# frr, Ribosome-recycling factor in Pseudomonas putida [Q88MH7]

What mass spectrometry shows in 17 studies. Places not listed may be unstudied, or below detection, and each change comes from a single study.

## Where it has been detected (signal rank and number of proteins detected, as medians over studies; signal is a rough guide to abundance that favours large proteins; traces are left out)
* cultured cells: rank 200 of 2000 (17 studies, middle half 180 to 220)

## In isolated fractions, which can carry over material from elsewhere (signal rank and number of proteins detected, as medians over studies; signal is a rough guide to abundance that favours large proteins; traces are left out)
* cultured cells, culture medium: rank 110 of 470 (1 study)

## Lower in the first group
* Pseudomonas putida KT2440 wild-type strain cultures | acetate vs glucose as carbon source | 4.9-fold (n=3)
* genome-reduced Pseudomonas putida KT2440 SEM1.4 cells grown on acetate minimal medium | acetate-evolved clone vs parental strain, both grown in 100 mM acetate | 3.2-fold (n=4)
* genome-reduced Pseudomonas putida KT2440 SEM1.4 cells grown on acetate minimal medium | gacA E197K and fabB L77P double mutant vs parental strain, both grown in 100 mM acetate | 2.6-fold (n=4)